== Homo sapiens SLC35A4 upstream open reading frame protein (SLC35A4) (entries 1 to 242 of 485) ==

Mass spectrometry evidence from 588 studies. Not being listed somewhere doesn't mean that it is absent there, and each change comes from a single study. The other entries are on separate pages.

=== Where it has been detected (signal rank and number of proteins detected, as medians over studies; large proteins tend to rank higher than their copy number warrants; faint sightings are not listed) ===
placental villi (Homo sapiens with Zika virus) — no. 240 of 3200 (1 study)
MDA-MB-415 cells — no. 380 of 4000 (1 study)
mobilized peripheral blood CD34+ cells — no. 710 of 8300 (1 study)
glioblastoma primary cells — no. 460 of 3200 (1 study)
leukemic stem/progenitor cells — no. 740 of 7800 (1 study)
occipital artery — no. 580 of 4200 (1 study)
placental villi — no. 560 of 3200 (1 study)
2-cell embryo — no. 780 of 6100 (1 study)
HCC1937 cells — no. 640 of 4100 (1 study)
temporal artery — no. 660 of 4200 (1 study)
germinal vesicle oocytes — no. 870 of 6000 (1 study)
cardiac organoids — no. 940 of 6600 (1 study)
gingival epithelial cells — no. 400 of 1100 (1 study)
skin organoid epidermis — no. 1100 of 7100 (1 study)
cultured adipocytes — no. 1000 of 6000 (1 study)
macrophages — no. 860 of 3600 (2 studies, 510 to 1200)
MEG-01 cells — no. 1200 of 7300 (2 studies, 1100 to 1300)
HCT-15 cells — no. 1200 of 5900 (2 studies, 990 to 1300)
H460 cells — no. 1300 of 6500 (1 study)
subcutaneous adipose tissue — no. 1000 of 3900 (3 studies, 370 to 1200)
blastocyst — no. 1300 of 5800 (1 study)
induced hepatocytes — no. 1300 of 5900 (1 study)
lymphoma cell lines — no. 1700 of 9100 (1 study)
jejunal enterocytes — no. 1400 of 6200 (1 study)
pluripotent stem cells — no. 1400 of 5600 (1 study)
carotid atherosclerotic plaque — no. 1200 of 4400 (1 study)
iPSC-derived microglia — no. 1300 of 4800 (4 studies, 1100 to 3200)
proximal tubular epithelial cells — no. 1500 of 6400 (1 study)
prostate cancer organoids — no. 1600 of 7100 (1 study)
skeletal muscle fibers — no. 820 of 1800 (3 studies, 470 to 1400)
bronchoalveolar lavage fluid — no. 1300 of 4600 (1 study)
adipocytes — no. 1200 of 3700 (2 studies, 850 to 1500)
placenta — no. 990 of 2500 (1 study)
bone marrow plasma cells — no. 1200 of 3900 (1 study)
heart — no. 1100 of 3100 (2 studies, 740 to 1500)
neural stem cells — no. 1800 of 8400 (2 studies, 1200 to 2400)
pericytes (Homo sapiens with Severe acute respiratory syndrome coronavirus 2) — no. 1600 of 6500 (1 study)
monocyte-derived macrophages — no. 1500 of 5700 (7 studies, 790 to 2700)
THP-1 macrophages — no. 1500 of 5500 (4 studies, 870 to 3300)
neural progenitor cells — no. 1800 of 7500 (2 studies)
MNT-1 cells — no. 1600 of 5800 (2 studies, 990 to 2200)
HEL cells — no. 1500 of 5500 (1 study)
jejunal mucosa — no. 1700 of 6400 (1 study)
lung adenocarcinoma cells — no. 1800 of 7100 (2 studies, 1800 to 1900)
patient-derived tumoroids — no. 1800 of 6600 (1 study)
pericytes (Homo sapiens with Human immunodeficiency virus 1 with Severe acute respiratory syndrome coronavirus 2) — no. 1800 of 6500 (1 study)
teratoma — no. 1300 of 3400 (1 study)
patient-derived glioblastoma cells — no. 1400 of 4100 (1 study)
Mast97 cells — no. 2100 of 8700 (1 study)
neutrophils — no. 1400 of 3800 (2 studies, 950 to 1800)
gingival fibroblasts (Homo sapiens with Human alphaherpesvirus 1) — no. 1600 of 5200 (1 study)
monocyte-derived mature dendritic cells — no. 1400 of 3900 (1 study)
mature monocyte-derived dendritic cells — no. 1400 of 3800 (1 study)
peripheral blood mononuclear cells — no. 1800 of 6300 (2 studies, 880 to 2700)
rectal cancer — no. 1500 of 4000 (1 study)
OCI cells — no. 1200 of 2900 (1 study)
iPSC-derived cardiomyocytes — no. 1800 of 6300 (4 studies, 1000 to 2400)
SK-OV-3 cells — no. 1600 of 4800 (3 studies, 1300 to 2200)
OVSAHO cells — no. 1700 of 5000 (1 study)
endothelial colony forming cells — no. 2200 of 8300 (1 study)
low-grade serous ovarian carcinoma cell lines — no. 1800 of 5500 (1 study)
exocrine pancreas — no. 1800 of 5800 (2 studies, 1600 to 2000)
skeletal muscle — no. 1300 of 3000 (7 studies, 870 to 2700)
HMEC-1 cells — no. 1400 of 3300 (1 study)
mammary xenograft tumor (Homo sapiens with Mus musculus) — no. 2200 of 8100 (1 study)
skin mast cells — no. 1300 of 2900 (1 study)
DLD-1 cells — no. 2000 of 6600 (3 studies, 1500 to 2300)
EA.hy926 cells — no. 2200 of 7900 (2 studies, 1700 to 2600)
K562 cells — no. 1900 of 6100 (13 studies, middle half 1700 to 3100)
MKN45 cells — no. 1200 of 2400 (1 study)
MKL-1 cells (Homo sapiens with Merkel cell polyomavirus) — no. 1600 of 3900 (1 study)
U-87 MG cells — no. 2200 of 7900 (2 studies, 1800 to 2600)
Panc-1 cells — no. 2100 of 7200 (4 studies, 1600 to 2900)
monocyte-derived mature dendritic cells (Homo sapiens with Human alphaherpesvirus 1) — no. 1600 of 3900 (1 study)
QBI-293 cells — no. 2100 of 7000 (1 study)
CD4+ CAR-T cells — no. 1800 of 5100 (1 study)
293T cells — no. 2200 of 7600 (1 study)
meningioma — no. 1200 of 2100 (1 study)
Jurkat cells — no. 2100 of 6500 (7 studies, 510 to 4000)
SK-MEL-2 cells — no. 2100 of 6600 (1 study)
temporal cortex — no. 1900 of 5300 (1 study)
SK-BR-3 cells — no. 1700 of 4400 (2 studies, 1500 to 2000)
Caco-2 cells — no. 1800 of 4500 (5 studies, 1700 to 2900)
stem cell-derived islets — no. 1800 of 4700 (1 study)
RCC4 cells — no. 2100 of 6300 (1 study)
CD4+ T cells — no. 2300 of 7700 (2 studies, 960 to 3600)
monocyte-derived mature dendritic cells (Homo sapiens with Human alphaherpesvirus 2) — no. 1600 of 3900 (1 study)
pancreatic duct-like organoids — no. 1700 of 4200 (1 study)
CaOV3 cells — no. 1900 of 5000 (1 study)
CD8+ T cells — no. 1400 of 2900 (1 study)
KCNR cells — no. 2500 of 8700 (1 study)
Hs 578T cells — no. 2000 of 5800 (1 study)
colon goblet cells — no. 2200 of 6800 (1 study)
U2OS cells — no. 2100 of 6100 (8 studies, middle half 1800 to 2900)
CuFi-5 cells — no. 1600 of 3700 (1 study)
293T cells (Homo sapiens with Severe acute respiratory syndrome coronavirus 2) — no. 2300 of 7600 (1 study)
kidney cortex — no. 1800 of 4600 (2 studies, 1700 to 2000)
mature monocyte-derived dendritic cells (Homo sapiens with human herpesvirus 1) — no. 1700 of 3800 (1 study)
THP-1 cells (Homo sapiens with Semliki Forest virus) — no. 1900 of 4900 (1 study)
kidney — no. 1700 of 3900 (5 studies, 1100 to 3800)
craniopharyngioma — no. 1600 of 3600 (1 study)
anterior lens capsule — no. 2000 of 5500 (1 study)
myocardium — no. 2100 of 6000 (1 study)
blood neutrophils — no. 1600 of 3400 (2 studies, 1400 to 1800)
MM.1S cells — no. 2100 of 6100 (4 studies, 1400 to 4300)
LNCaP cells — no. 2400 of 7400 (2 studies, 1800 to 2900)
SW480 cells — no. 2500 of 7900 (3 studies, 1600 to 5100)
T47D cells — no. 1700 of 3800 (7 studies, 770 to 3800)
interventricular septum — no. 2100 of 5400 (1 study)
left ventricle — no. 2000 of 5300 (4 studies, 1300 to 3300)
differentiated neural progenitor cells — no. 2100 of 5900 (1 study)
Capan-2 cells — no. 2000 of 4900 (1 study)
muscle-tendon tissue — no. 1500 of 3000 (1 study)
skin tumor — no. 2300 of 6500 (1 study)
peripheral blood leukemia cells — no. 2100 of 5600 (3 studies, 2000 to 2100)
peripheral blood AML blasts — no. 2100 of 5500 (1 study)
skin fibroblasts — no. 2400 of 7300 (2 studies, 1200 to 3600)
AML cells — no. 2200 of 5800 (2 studies, 1300 to 3000)
platelets — no. 1600 of 3300 (2 studies, 1600 to 1700)
frontal cortex — no. 1800 of 4100 (1 study)
adipose tissue mast cells — no. 1600 of 3000 (1 study)
Calu-3 cells — no. 2500 of 7400 (2 studies, 2300 to 2600)
LPS141 cells — no. 2400 of 6600 (1 study)
MAST109 cells — no. 2700 of 8700 (1 study)
HepaRG cells — no. 1400 of 2200 (2 studies, 1300 to 1400)
KURAMOCHI cells — no. 2100 of 5100 (1 study)
CD3+ T cells — no. 1600 of 3100 (1 study)
THP-1 cells — no. 2200 of 5900 (5 studies, 1500 to 3500)
PC-3 cells — no. 2600 of 7500 (4 studies, 1300 to 4800)
head and neck squamous cell carcinoma tumor — no. 2800 of 9200 (1 study)
colorectal tumor — no. 2500 of 7000 (2 studies, 2400 to 2600)
sperm — no. 2000 of 4500 (4 studies, 910 to 2300)
T cells — no. 1700 of 3300 (4 studies, 700 to 3700)
MCF7 cells — no. 2400 of 6700 (12 studies, middle half 2100 to 3800)
mature monocyte-derived dendritic cells (Homo sapiens with human herpesvirus 2) — no. 1800 of 3800 (1 study)
breast — no. 2500 of 7300 (1 study)
left ventricle myocardium — no. 1600 of 2700 (2 studies, 1400 to 1700)
hESC-derived organoids — no. 2500 of 7200 (1 study)
Huh7 cells (Homo sapiens with Severe acute respiratory syndrome coronavirus 2) — no. 2600 of 7600 (1 study)
BE(2)-C cells — no. 2600 of 7400 (1 study)
amniotic fluid cells — no. 1600 of 2700 (1 study)
SK-MEL-28 cells — no. 2500 of 7000 (2 studies, 1700 to 3400)
pancreatic islets — no. 2300 of 5800 (2 studies, 1800 to 2900)
MOLT-4 cells — no. 2400 of 6100 (1 study)
hepatocytes — no. 2000 of 4500 (3 studies, 1800 to 2300)
myotubes — no. 1600 of 2500 (1 study)
keratinocytes — no. 1900 of 3700 (2 studies, 1800 to 1900)
GAMG cells — no. 2700 of 7400 (1 study)
A1847 cells — no. 2100 of 4400 (1 study)
CD8+ CAR-T cells — no. 2500 of 6400 (1 study)
brown adipocytes — no. 1700 of 3100 (1 study)
cultured cancer cells — no. 2800 of 8300 (1 study)
H4 cells — no. 2200 of 5100 (1 study)
JHOC-5 cells — no. 2200 of 5100 (1 study)
ovarian tumor — no. 2700 of 7300 (3 studies, 1200 to 4000)
RKO cells — no. 2600 of 7000 (5 studies, 1600 to 4800)
pericytes — no. 2500 of 6500 (1 study)
RPTEC/TERT1 cells — no. 2000 of 4000 (1 study)
HEK293A cells — no. 2100 of 4400 (1 study)
HEK293 cells — no. 2600 of 6600 (28 studies, middle half 1900 to 3100)
AMO-1 cells — no. 2300 of 5300 (1 study)
T-REx-293 cells — no. 2700 of 7100 (2 studies, 2600 to 2800)
UM-UC-3 cells — no. 2000 of 4100 (2 studies, 2000 to 2100)
MCF10A cells — no. 2500 of 6000 (6 studies, 1100 to 4000)
A549 cells (Homo sapiens with Influenza A virus) — no. 2700 of 7300 (2 studies, 2200 to 3200)
iPSC-derived cardiac cells — no. 2600 of 6800 (1 study)
LS1034 cells — no. 2800 of 7900 (1 study)
MV4-11 cells — no. 2100 of 4300 (3 studies, 1700 to 2500)
epidermis of skin equivalent — no. 1900 of 3700 (1 study)
SUM159PT cells — no. 2400 of 5600 (4 studies, 1000 to 3100)
MelJuSo cells — no. 2600 of 6700 (1 study)
mitral valve — no. 1800 of 3000 (1 study)
SW1463 cells — no. 3000 of 8600 (1 study)
NIH:OVCAR-3 cells — no. 2300 of 4900 (1 study)
hTERT RPE-1 cells — no. 2000 of 3800 (1 study)
induced regulatory T cells — no. 1900 of 3500 (1 study)
jejunal enteroids — no. 2700 of 6700 (1 study)
A549 cells — no. 2800 of 7300 (9 studies, middle half 2400 to 3400)
BT-474 cells — no. 2400 of 5600 (1 study)
Merkel cell carcinoma xenograft tumor (Homo sapiens with Mus musculus) — no. 3400 of 11000 (1 study)
A431 cells — no. 2600 of 6200 (2 studies, 770 to 4400)
primary hepatocytes — no. 2400 of 5400 (2 studies, 2200 to 2700)
blood — no. 1900 of 3400 (1 study)
Huh-7 Lunet cells — no. 1700 of 2700 (1 study)
AC16 cells (Homo sapiens with Severe acute respiratory syndrome coronavirus 2) — no. 2200 of 4400 (1 study)
limbal epithelial stem cells — no. 2100 of 4100 (1 study)
iPSC-derived neurons — no. 2800 of 6800 (4 studies, 1500 to 4400)
brain organoids (Homo sapiens with Oropouche virus) — no. 2400 of 5200 (1 study)
Calu-3 cells (Homo sapiens with Severe acute respiratory syndrome coronavirus 2) — no. 2900 of 7500 (2 studies, 2800 to 3100)
liver endothelial cells — no. 3100 of 8400 (1 study)
skin — no. 2400 of 5000 (4 studies, 2000 to 2800)
cardiac endothelial cells — no. 3100 of 8400 (1 study)
DU145 cells — no. 2700 of 6200 (2 studies, 2600 to 2800)
SNU-C5 cells (Homo sapiens with Escherichia coli) — no. 3300 of 9100 (1 study)
A549 cells (Homo sapiens with Severe acute respiratory syndrome coronavirus 2) — no. 2200 of 4100 (2 studies, 1800 to 2600)
peripheral blood leukocytes — no. 2200 of 4100 (1 study)
TT cells — no. 3100 of 8100 (1 study)
BT-549 cells — no. 2500 of 5200 (2 studies, 1300 to 3600)
N/TERT-1 keratinocytes — no. 2900 of 6900 (1 study)
blood platelets — no. 2200 of 4100 (1 study)
A549-ACE2 cells (Homo sapiens with Severe acute respiratory syndrome-related coronavirus) — no. 2600 of 5700 (1 study)
colon — no. 2300 of 4600 (4 studies, 1600 to 2700)
KM12 cells — no. 2900 of 6700 (1 study)
HEK293T cells — no. 2600 of 5700 (21 studies, middle half 2100 to 3500)
liver — no. 2600 of 5600 (9 studies, middle half 2200 to 3200)
kidney tubulointerstitium — no. 2900 of 6800 (1 study)
NCI-H2030 cells — no. 2600 of 5600 (2 studies, 2100 to 3100)
LS180 cells — no. 3600 of 11000 (1 study)
SNU-C5 cells — no. 3100 of 8000 (1 study)
iPSC-derived macrophages — no. 3400 of 9100 (1 study)
iPSC-derived dopaminergic neurons — no. 3300 of 8800 (1 study)
AC16 cells — no. 2800 of 6500 (2 studies, 2000 to 3700)
iPSC-derived podocytes — no. 2100 of 3400 (1 study)
A549-ACE2 cells — no. 2600 of 5400 (2 studies)
Ewing sarcoma cells — no. 3100 of 7300 (1 study)
granulosa cells — no. 2100 of 3400 (1 study)
A549-ACE2 cells (Homo sapiens with Severe acute respiratory syndrome coronavirus 2) — no. 2600 of 5400 (2 studies, 2600 to 2700)
WaGa cells (Homo sapiens with Merkel cell polyomavirus) — no. 2300 of 4200 (1 study)
Caco-2 cells (Homo sapiens with Severe acute respiratory syndrome coronavirus 2) — no. 2500 of 4900 (3 studies, 1700 to 2900)
blood outgrowth endothelial cells — no. 3300 of 8300 (1 study)
kidney organoids — no. 2200 of 3800 (2 studies, 1600 to 2900)
Huh7 cells — no. 3100 of 7500 (8 studies, middle half 2400 to 3700)
SH-SY5Y cells — no. 3100 of 7500 (6 studies, 2200 to 3700)
coronary artery endothelial cells — no. 2500 of 4800 (2 studies, 2000 to 2900)
monocytes — no. 2000 of 3000 (1 study)
heart left ventricle — no. 3000 of 6800 (2 studies, 2500 to 3500)
astrocytes (Homo sapiens with Severe acute respiratory syndrome coronavirus 2) — no. 2700 of 5600 (1 study)
nasal mucosa — no. 2300 of 4000 (1 study)
conventional CD4+ T cells — no. 2000 of 3000 (1 study)
DKFZ-BT66 cells — no. 2700 of 5700 (1 study)
activated CD4+ T cells — no. 2100 of 3400 (1 study)
lung — no. 3100 of 7300 (4 studies, 1300 to 4900)
A673 cells — no. 2900 of 6300 (1 study)
HSC-6 cells — no. 2100 of 3200 (1 study)
urothelial tumor cells — no. 2200 of 3700 (1 study)
1321N1 cells — no. 3800 of 11000 (1 study)
embryonic stem cells — no. 3100 of 7200 (3 studies, 2000 to 5800)
tumor pericytes — no. 2800 of 5600 (1 study)
kidney endothelial cells — no. 3400 of 8500 (1 study)
pancreatic tumor epithelium — no. 2100 of 3200 (1 study)
cholangiocytes — no. 3200 of 7500 (1 study)
prostate cancer cells — no. 3400 of 8400 (2 studies, 3000 to 3900)